proA – Gamma-glutamyl phosphate reductase, Proteus mirabilis

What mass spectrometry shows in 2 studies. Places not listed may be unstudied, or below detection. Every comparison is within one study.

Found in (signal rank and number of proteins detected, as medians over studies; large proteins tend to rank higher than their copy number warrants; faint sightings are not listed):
- biofilm (Proteus mirabilis with Escherichia coli with Enterococcus faecalis)	no. 750 of 5700 (1 study)
- biofilm (Proteus mirabilis with Escherichia coli)	no. 780 of 5300 (1 study)
- cultured cells	no. 440 of 1700 (1 study)
- biofilm (Proteus mirabilis with Enterococcus faecalis)	no. 770 of 5000 (1 study)